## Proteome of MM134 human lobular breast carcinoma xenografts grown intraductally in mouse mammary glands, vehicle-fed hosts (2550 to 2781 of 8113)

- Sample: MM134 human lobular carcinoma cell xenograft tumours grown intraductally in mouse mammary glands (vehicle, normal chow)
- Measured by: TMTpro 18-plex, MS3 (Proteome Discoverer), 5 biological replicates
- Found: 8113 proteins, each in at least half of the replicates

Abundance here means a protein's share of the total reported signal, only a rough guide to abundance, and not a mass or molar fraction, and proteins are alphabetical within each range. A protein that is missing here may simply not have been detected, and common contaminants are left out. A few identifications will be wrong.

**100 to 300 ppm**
- ABRAXAS2 from Homo sapiens
- Adsl from Mus musculus
- Agrn from Mus musculus
- AHSA1 from Homo sapiens
- AK2 from Homo sapiens
- ANKHD1 from Homo sapiens
- AP1M2 from Homo sapiens
- ARL2 from Homo sapiens
- BOD1 from Homo sapiens
- CALCOCO1 from Homo sapiens
- CDH2 from Homo sapiens
- CHMP1B from Homo sapiens
- Chtop from Mus musculus
- Cmbl from Mus musculus
- COPS7B from Homo sapiens
- Cox7a2 from Mus musculus
- CPSF3 from Homo sapiens
- CUSTOS from Homo sapiens
- Dync1h1 from Mus musculus
- Eno3 from Mus musculus
- Eps15l1 from Mus musculus
- EXOC1 from Homo sapiens
- Fstl1 from Mus musculus
- GATD1 from Homo sapiens
- GIGYF2 from Homo sapiens
- GMPS from Homo sapiens
- Hspa1a from Mus musculus
- Il1rap from Mus musculus
- Itgb2 from Mus musculus
- KYAT3 from Homo sapiens
- LCP1 from Homo sapiens
- LEMD3 from Homo sapiens
- LYPD3 from Homo sapiens
- Lypla1 from Mus musculus
- Marcksl1 from Mus musculus
- MIA2 from Homo sapiens
- MNAT1 from Homo sapiens
- MRPL12 from Homo sapiens
- MRPS26 from Homo sapiens
- MTA2 from Homo sapiens
- Mxra7 from Mus musculus
- NBAS from Homo sapiens
- NCAM2 from Homo sapiens
- NDUFA5 from Homo sapiens
- NEDD1 from Homo sapiens
- NPC2 from Homo sapiens
- PBLD from Homo sapiens
- PPIG from Homo sapiens
- PPP4R3A from Homo sapiens
- RBM22 from Homo sapiens
- RER1 from Homo sapiens
- RPA3 from Homo sapiens
- Rpl4 from Mus musculus
- RRAGC from Homo sapiens
- SPCS1 from Homo sapiens
- Spon1 from Mus musculus
- SRC from Homo sapiens
- SRI from Homo sapiens
- SYNRG from Homo sapiens
- TMEM43 from Homo sapiens
- Tmsb4x from Mus musculus
- TOP2B from Homo sapiens
- Tpi1 from Mus musculus
- UBE2D3 from Homo sapiens
- UBE3A from Homo sapiens
- UNC119B from Homo sapiens
- VIL1 from Homo sapiens
- VPS4B from Homo sapiens
- WARS2 from Homo sapiens
- WIZ from Homo sapiens
- XAB2 from Homo sapiens

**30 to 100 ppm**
- ABHD11 from Homo sapiens
- Acad9 from Mus musculus
- ACO1 from Homo sapiens
- Acp2 from Mus musculus
- ACTR10 from Homo sapiens
- AGPS from Homo sapiens
- AP2A2 from Homo sapiens
- Ap4e1 from Mus musculus
- Apmap from Mus musculus
- Apoc3 from Mus musculus
- ARL6IP1 from Homo sapiens
- ARPC1A from Homo sapiens
- ARPP19 from Homo sapiens
- ATF7IP from Homo sapiens
- ATP5F1D from Homo sapiens
- B3GAT3 from Homo sapiens
- BCS1L from Homo sapiens
- BNIP3 from Homo sapiens
- Bsg from Mus musculus
- Cct5 from Mus musculus
- CCT6A from Homo sapiens
- Cd34 from Mus musculus
- CDC37 from Homo sapiens
- CDK11B from Homo sapiens
- Ces1e from Mus musculus
- CLYBL from Homo sapiens
- CNPY4 from Homo sapiens
- COMMD10 from Homo sapiens
- CPSF4 from Homo sapiens
- Csad from Mus musculus
- Ctr9 from Mus musculus
- Cyb5a from Mus musculus
- CZIB from Homo sapiens
- Dag1 from Mus musculus
- DCTN4 from Homo sapiens
- DGAT1 from Homo sapiens
- Dhdh from Mus musculus
- Dlg3 from Mus musculus
- Drg1 from Mus musculus
- EFL1 from Homo sapiens
- EIF3B from Homo sapiens
- ELP2 from Homo sapiens
- ETNK2 from Homo sapiens
- EXOSC6 from Homo sapiens
- FAAH from Homo sapiens
- FBXO3 from Homo sapiens
- GALK1 from Homo sapiens
- GAPVD1 from Homo sapiens
- GLYR1 from Homo sapiens
- Gorasp2 from Mus musculus
- Got1 from Mus musculus
- GSK3A from Homo sapiens
- GSTP1 from Homo sapiens
- Gstt1 from Mus musculus
- GUSB from Homo sapiens
- H6PD from Homo sapiens
- Hk2 from Mus musculus
- HK2 from Homo sapiens
- HMG20A from Homo sapiens
- HNRNPLL from Homo sapiens
- Hnrnpul2 from Mus musculus
- Hook3 from Mus musculus
- HSPA14 from Homo sapiens
- IFT22 from Homo sapiens
- IFT81 from Homo sapiens
- Itga5 from Mus musculus
- Itga6 from Mus musculus
- KNOP1 from Homo sapiens
- Krt7 from Mus musculus
- LEO1 from Homo sapiens
- Lmnb1 from Mus musculus
- Macf1 from Mus musculus
- MACROD2 from Homo sapiens
- MBOAT7 from Homo sapiens
- MCCC1 from Homo sapiens
- MCRIP1 from Homo sapiens
- MFN2 from Homo sapiens
- MGLL from Homo sapiens
- MOB1B from Homo sapiens
- MPHOSPH6 from Homo sapiens
- MRPL24 from Homo sapiens
- MRPL3 from Homo sapiens
- MRPL30 from Homo sapiens
- MRPS27 from Homo sapiens
- MRPS5 from Homo sapiens
- MTAP from Homo sapiens
- MTHFS from Homo sapiens
- MYBBP1A from Homo sapiens
- MYCBP from Homo sapiens
- MYO1C from Homo sapiens
- MYO1D from Homo sapiens
- Myom1 from Mus musculus
- NAGLU from Homo sapiens
- NAPRT from Homo sapiens
- NAV1 from Homo sapiens
- Ndufs6 from Mus musculus
- NECTIN4 from Homo sapiens
- NOL3 from Homo sapiens
- Nudc from Mus musculus
- PACSIN2 from Homo sapiens
- Papln from Mus musculus
- PCCA from Homo sapiens
- PDLIM5 from Homo sapiens
- PDPK1 from Homo sapiens
- PEX14 from Homo sapiens
- PHAX from Homo sapiens
- Pi16 from Mus musculus
- PIGS from Homo sapiens
- PIGT from Homo sapiens
- Pik3c3 from Mus musculus
- PLBD2 from Homo sapiens
- PLD3 from Homo sapiens
- PNKP from Homo sapiens
- POLR2H from Homo sapiens
- PPIL4 from Homo sapiens
- PPP1CA from Homo sapiens
- PRPSAP1 from Homo sapiens
- PSMB1 from Homo sapiens
- Psmb6 from Mus musculus
- Pygb from Mus musculus
- RAB22A from Homo sapiens
- RAB6D from Homo sapiens
- Rabggtb from Mus musculus
- RALB from Homo sapiens
- RCL1 from Homo sapiens
- RPL7 from Homo sapiens
- RPS13 from Homo sapiens
- Sap130 from Mus musculus
- SAP18 from Homo sapiens
- Sar1b from Mus musculus
- Scd1 from Mus musculus
- SCRN3 from Homo sapiens
- SDHAF4 from Homo sapiens
- SELENOS from Homo sapiens
- Serpinb5 from Mus musculus
- SFN from Homo sapiens
- SH3BP4 from Homo sapiens
- SIAE from Homo sapiens
- Slc3a2 from Mus musculus
- SLMAP from Homo sapiens
- SNAP23 from Homo sapiens
- SNU13 from Homo sapiens
- Sod2 from Mus musculus
- SORT1 from Homo sapiens
- SP1 from Homo sapiens
- SRXN1 from Homo sapiens
- Ss18l1 from Mus musculus
- TBL2 from Homo sapiens
- TCEAL1 from Homo sapiens
- THYN1 from Homo sapiens
- TMF1 from Homo sapiens
- Tnnc2 from Mus musculus
- TSG101 from Homo sapiens
- TTC33 from Homo sapiens
- Txndc5 from Mus musculus
- UBR4 from Homo sapiens
- UPF3B from Homo sapiens
- VDAC1 from Homo sapiens
- VPS13A from Homo sapiens
- Vtn from Mus musculus
- WDR48 from Homo sapiens